Homo sapiens MSTO1 (Protein misato homolog 1) (entries 1 to 213 of 426)

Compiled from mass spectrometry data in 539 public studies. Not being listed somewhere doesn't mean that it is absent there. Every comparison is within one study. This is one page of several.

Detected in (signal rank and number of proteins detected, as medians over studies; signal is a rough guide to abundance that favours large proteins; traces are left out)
bone marrow mesenchymal progenitor cells — #440 of 3500 (1 study)
A375R cells — #680 of 5600 (1 study)
OPM-2 cells — #890 of 8100 (1 study)
cultured adipocytes — #780 of 6000 (1 study)
LP-1 cells — #1100 of 8100 (1 study)
NBL-S cells — #760 of 3900 (1 study)
trophectoderm-like cells — #1500 of 8600 (1 study)
SK-BR-3 cells — #1300 of 5600 (3 studies, 1000 to 3000)
blood — #1100 of 3400 (1 study)
MNT-1 cells — #1400 of 5800 (2 studies, 1200 to 1500)
SCaBER cells — #1500 of 5400 (1 study)
brain organoids (Homo sapiens with Oropouche virus) — #1500 of 5200 (1 study)
NB1 cells — #2100 of 8300 (2 studies, 1900 to 2300)
MDA-MB-231-LM2 cells — #1700 of 5600 (1 study)
MFM223 and MDA-MB-231 cells — #2000 of 6900 (1 study)
H4 cells — #1700 of 5100 (1 study)
H4 neuroglioma cells — #1400 of 3500 (1 study)
H1792 cells — #1300 of 2900 (1 study)
PLB-985 cells — #1900 of 5900 (1 study)
lymphoma cell lines — #2400 of 9100 (1 study)
SK-MEL-28 cells — #2700 of 11000 (1 study)
SD-1 cells — #2000 of 5700 (1 study)
lung — #2600 of 9800 (2 studies, 1700 to 3400)
ovarian tumor — #2400 of 8100 (2 studies, 1300 to 3500)
ovarian clear cell carcinoma cells — #2100 of 6100 (1 study)
osteosarcoma cells — #2300 of 7100 (1 study)
SIG-M5 cells — #2100 of 5800 (1 study)
Mast97 cells — #2600 of 8700 (1 study)
cancer cell lines — #2300 of 6900 (2 studies, 1600 to 3000)
MCF10A cells — #2400 of 7300 (4 studies, 1300 to 3000)
RC-K8 cells — #2500 of 7800 (1 study)
SaOS-2 cells — #2400 of 7000 (1 study)
SNU-387 cells — #2200 of 6300 (2 studies, 1300 to 3100)
T47D cells — #2200 of 5700 (4 studies, 1300 to 3100)
PL-21 cells — #2200 of 5700 (1 study)
Ewing sarcoma cells — #2500 of 7300 (1 study)
DLD-1 cells — #2700 of 8900 (3 studies, 2200 to 3000)
OCI-AML5 cells — #2300 of 5900 (1 study)
limbal epithelial stem cells — #1900 of 4100 (1 study)
sperm — #2100 of 5000 (5 studies, 1500 to 2400)
SNU-C5 cells (Homo sapiens with Escherichia coli) — #2900 of 9100 (1 study)
SKM-1 cells — #2400 of 6000 (1 study)
RMG-1 cells — #1600 of 2500 (1 study)
PC-3 cells — #2600 of 6900 (7 studies, 2100 to 3600)
OCI-AML3 cells — #2200 of 5100 (2 studies, 2100 to 2300)
THP-1 cells — #2400 of 5900 (12 studies, middle half 1900 to 3000)
NT2-D1 cells — #2200 of 4800 (1 study)
mesenchymal stem cells — #2600 of 6900 (2 studies, 2100 to 3100)
bone marrow mesenchymal stem cells — #2300 of 5500 (2 studies, 2000 to 2700)
A549 cells (Homo sapiens with Influenza A virus) — #2900 of 8600 (3 studies, 2800 to 4200)
Ramos cells — #2600 of 6600 (3 studies, 2500 to 2600)
NCI-H929 cells — #2900 of 8500 (1 study)
hTERT RPE-1 cells — #2800 of 7800 (2 studies, 2200 to 3400)
cultured cancer cells — #2900 of 8300 (1 study)
HPNE cells — #2300 of 4900 (1 study)
glioblastoma cells — #2800 of 7200 (3 studies, 2600 to 3300)
PSN1 cells — #3100 of 8900 (1 study)
SNU-C5 cells — #2900 of 8000 (1 study)
NCI-H2030 cells — #2500 of 5600 (2 studies, 2000 to 2900)
colorectal tumor — #3300 of 10000 (1 study)
A549-hACE2 cells (Homo sapiens with Severe acute respiratory syndrome coronavirus 2) — #2700 of 6700 (1 study)
A549 cells (Homo sapiens with Severe acute respiratory syndrome coronavirus 2) — #2200 of 4500 (3 studies, 1300 to 4900)
giant cell tumor of bone cells — #2800 of 7000 (1 study)
293T cells — #2900 of 7600 (1 study)
SK-N-BE(2)-C cells — #2300 of 4700 (1 study)
OV81.2 cells — #2800 of 7200 (1 study)
SH-SY5Y cells — #2900 of 7500 (12 studies, middle half 2400 to 3000)
293T cells (Homo sapiens with Severe acute respiratory syndrome coronavirus 2) — #2900 of 7600 (1 study)
breast tumor — #2500 of 5400 (2 studies, 1400 to 3600)
IGROV1 cells — #2400 of 5200 (1 study)
MM.1S cells — #2700 of 6400 (6 studies, 2100 to 3700)
NCI-H23 cells — #2600 of 6100 (2 studies, 2200 to 3000)
mammary epithelial and breast cancer cell lines — #2200 of 4300 (1 study)
1321N1 cells — #3500 of 11000 (1 study)
LM3 cells — #2500 of 5300 (1 study)
HD-MB03 cells — #2200 of 4300 (2 studies, 1600 to 2900)
KGN cells — #2200 of 4100 (1 study)
A549-hACE2 cells — #2800 of 6700 (1 study)
SUM159PT cells — #2600 of 5600 (3 studies, 1800 to 3600)
Huh7 cells — #3000 of 7600 (7 studies, 640 to 3700)
LN-229 cells — #1800 of 2900 (1 study)
MAST109 cells — #3200 of 8700 (1 study)
HFFF-TERT fibroblasts (Homo sapiens with Human betaherpesvirus 5) — #3000 of 7800 (1 study)
HFFF2 cells (Homo sapiens with Human betaherpesvirus 5) — #2800 of 6800 (1 study)
naive pluripotent stem cells — #2300 of 4300 (1 study)
melanoma — #3000 of 7300 (3 studies, 1900 to 3800)
DU145 cells — #2700 of 6200 (2 studies, 2500 to 3000)
WM239A cells — #2900 of 7200 (1 study)
A-498 cells — #3000 of 7400 (1 study)
NALM-6 cells — #3100 of 8100 (1 study)
colon cancer cells — #2700 of 6100 (1 study)
PANC-1 cells — #3000 of 7200 (4 studies, 2400 to 3700)
Huh7 cells (Homo sapiens with SARS coronavirus) — #2800 of 6500 (1 study)
T-ALL cells — #3000 of 7500 (1 study)
dermal lymphatic endothelial cells — #2400 of 4600 (1 study)
HPAF-II cells — #2500 of 4900 (1 study)
KCNR cells — #3300 of 8700 (1 study)
A2780 cells — #3000 of 7300 (3 studies, 2100 to 3100)
Huh1 cells — #2700 of 5900 (2 studies, 2600 to 2800)
A375 cells — #2800 of 6200 (10 studies, middle half 1900 to 3100)
OCI-AML2 cells — #2700 of 6100 (1 study)
RPMI-8226 cells — #2800 of 6200 (2 studies, 2100 to 3500)
dermal microvascular endothelial cells — #2900 of 6700 (2 studies, 2300 to 3500)
OMM2.5 cells — #2100 of 3400 (1 study)
MM6 cells — #2700 of 5900 (1 study)
Mono-Mac-6 cells — #2800 of 6000 (1 study)
iPSC-derived macrophages — #3400 of 9100 (1 study)
pancreas — #2600 of 5500 (2 studies, 1400 to 3900)
KG-1 cells — #2800 of 6000 (1 study)
THP-1 cells (Homo sapiens with Semliki Forest virus) — #2500 of 4900 (1 study)
MCF7 and T47D cells — #3100 of 7400 (1 study)
HEK293T cells (Homo sapiens with Severe acute respiratory syndrome coronavirus 2) — #2600 of 5200 (1 study)
MDA-MB-231 cells — #2700 of 5700 (21 studies, middle half 2500 to 3400)
UM-UC-3 cells — #2300 of 4100 (2 studies, 1900 to 2800)
HT-29 cells — #3300 of 8300 (4 studies, 2800 to 4500)
osteoblasts — #3100 of 7100 (1 study)
KG-1a cells — #2800 of 6000 (1 study)
KURAMOCHI cells — #2600 of 5100 (1 study)
ES-2 cells — #2500 of 4800 (1 study)
A549 cells — #3100 of 6900 (21 studies, middle half 2700 to 3200)
A549-ACE2 cells (Homo sapiens with Severe acute respiratory syndrome-related coronavirus) — #2800 of 5700 (1 study)
cholangiocytes — #3200 of 7500 (1 study)
OE33 cells — #2700 of 5500 (1 study)
nasal epithelium ALI culture (Homo sapiens with Severe acute respiratory syndrome coronavirus 2) — #2400 of 4300 (1 study)
epithelial cells — #2000 of 2900 (1 study)
LNCaP AI cells — #3100 of 6700 (1 study)
brain microvascular endothelial cells — #2700 of 5100 (4 studies, 2400 to 3000)
pancreatic cancer cells — #3100 of 7000 (2 studies, 2200 to 4000)
nasal epithelium ALI culture — #2500 of 4300 (1 study)
A549 cells (Homo sapiens with Simian adenovirus Y25 with Severe acute respiratory syndrome coronavirus 2) — #3000 of 6400 (1 study)
Jurkat cells — #3100 of 6800 (11 studies, middle half 2700 to 3600)
HEL92.1.7 cells — #2900 of 5800 (1 study)
fibroblasts (Homo sapiens with Murine respirovirus) — #3200 of 7300 (1 study)
Merkel cell carcinoma xenograft tumor (Homo sapiens with Mus musculus) — #3900 of 11000 (1 study)
SK-N-BE(2) cells — #3100 of 6600 (2 studies, 2500 to 3700)
LS180 cells — #4000 of 11000 (1 study)
MD55A3 cells — #3400 of 7700 (1 study)
articular chondrocytes — #3300 of 7200 (1 study)
MIA PaCa-2 cells — #3000 of 6100 (7 studies, 1900 to 3300)
diffuse intrinsic pontine glioma cells — #2400 of 3800 (1 study)
A549-ACE2 cells (Homo sapiens with Severe acute respiratory syndrome coronavirus 2) — #2900 of 5700 (3 studies, 2800 to 3800)
H441 cells — #3400 of 7700 (2 studies, 2900 to 3900)
HCCLM3 cells — #3000 of 5800 (1 study)
U1 cells (Homo sapiens with Human immunodeficiency virus 1) — #3100 of 6400 (1 study)
HUVEC — #3600 of 8500 (3 studies, 2700 to 4500)
T-REx-293 cells — #3700 of 8900 (1 study)
BT-549 cells — #3300 of 7000 (3 studies, 3200 to 3500)
SCC13 cells — #2600 of 4400 (1 study)
QBI-293 cells — #3300 of 7000 (1 study)
THP-1 macrophages (Homo sapiens with Vaccinia virus) — #3300 of 7200 (1 study)
HL-60 cells — #3000 of 5800 (2 studies, 2600 to 3400)
A673 cells — #3000 of 5900 (2 studies)
Kasumi-1 cells — #2800 of 5200 (2 studies, 2700 to 3000)
SK-N-SH cells (Homo sapiens with Severe acute respiratory syndrome coronavirus 2) — #2700 of 4600 (1 study)
THP-1 macrophages — #2900 of 5500 (7 studies, 1200 to 3400)
CD8+ CAR-T cells — #3200 of 6400 (1 study)
U2OS cells — #3400 of 7400 (9 studies, middle half 3000 to 3600)
lentoid bodies — #3700 of 8700 (1 study)
Huh7 cells (Homo sapiens with Severe acute respiratory syndrome coronavirus 2) — #3500 of 7600 (1 study)
HEK293T cells — #3200 of 6300 (27 studies, middle half 2400 to 3600)
HMC3 cells — #3600 of 8200 (1 study)
Capan-2 cells — #2800 of 4900 (1 study)
blastocyst — #3000 of 5800 (1 study)
MOLM-13 cells — #3500 of 7600 (2 studies, 3200 to 3800)
ML-2 cells — #3100 of 5800 (1 study)
fibroblasts (Homo sapiens with human cytomegalovirus) — #3300 of 6600 (1 study)
fibroblasts — #3400 of 7000 (4 studies, 2700 to 4600)
SW480 cells — #3500 of 7400 (6 studies, 3000 to 4700)
colorectal cancer organoids — #3200 of 6300 (2 studies, 3100 to 3400)
prostate cancer cells — #4000 of 9600 (1 study)
IMR-90 cells — #3500 of 7500 (1 study)
BJ-5ta cells — #3300 of 6400 (1 study)
HAP1 cells — #3500 of 7100 (9 studies, middle half 2900 to 3700)
LM2 cells — #3500 of 7400 (1 study)
HaCaT cells — #3800 of 8400 (3 studies, 3200 to 3900)
MV4-11 cells — #3500 of 7400 (3 studies, 3200 to 3900)
CHME3 cells — #2500 of 3800 (1 study)
A549-ACE2 cells — #3100 of 5700 (3 studies, 2800 to 4000)
SW1990 cells — #3500 of 7000 (1 study)
neural stem cells — #3800 of 8400 (2 studies, 3300 to 4300)
AGS cells — #3300 of 6400 (2 studies, 3200 to 3400)
iPSC-derived astrocytes — #3400 of 6900 (2 studies, 3400 to 3500)
colon — #2900 of 4800 (1 study)
bone marrow plasma cells — #2900 of 4900 (2 studies, 2200 to 3700)
AsPC-1 cells — #3400 of 6700 (1 study)
jejunal enteroids — #3400 of 6700 (1 study)
patient-derived tumoroids — #3400 of 6600 (1 study)
SW1463 cells — #3900 of 8600 (1 study)
U-87 MG cells — #3600 of 7400 (3 studies, 1600 to 4600)
JJN-3 cells — #3900 of 8400 (1 study)
HEK293 Flp-In cells — #3900 of 8400 (1 study)
dermal fibroblasts — #3200 of 5800 (3 studies, 2900 to 5400)
CD34+ hematopoietic stem/progenitor cells — #3500 of 7000 (1 study)
mesangial cells — #3500 of 6800 (1 study)
keratinocytes — #2800 of 4400 (2 studies, 2200 to 3400)
U937 cells — #3300 of 5800 (5 studies, 630 to 4300)
medulloblastoma — #3900 of 8200 (1 study)
lung adenocarcinoma cells — #3600 of 7100 (2 studies, 3400 to 3800)
T2 cells — #2900 of 4700 (1 study)
embryonic stem cells — #3900 of 8100 (4 studies, 3100 to 4200)
glioma stem cells — #4000 of 8500 (2 studies, 3100 to 4800)
medulloblastoma tumor — #3900 of 8300 (1 study)
iPSC-derived astrocytes (Homo sapiens with JC polyomavirus) — #3700 of 7600 (1 study)
HMy2.C1R cells — #3800 of 7700 (1 study)
lung endothelial cells — #4000 of 8500 (1 study)
BLM cells — #3800 of 7700 (1 study)
HEK293 cells — #3600 of 7100 (28 studies, middle half 3100 to 4200)
cultured breast cell line — #3600 of 6900 (1 study)
aortic endothelial cells — #4000 of 8600 (1 study)
kidney endothelial cells — #4000 of 8500 (1 study)
iPSC-derived cardiomyocytes — #4100 of 8800 (2 studies, 3000 to 5200)
UT-7 cells — #3300 of 5900 (1 study)
MRC-5 cells (Homo sapiens with Simian adenovirus Y25 with Severe acute respiratory syndrome coronavirus 2) — #3400 of 5900 (1 study)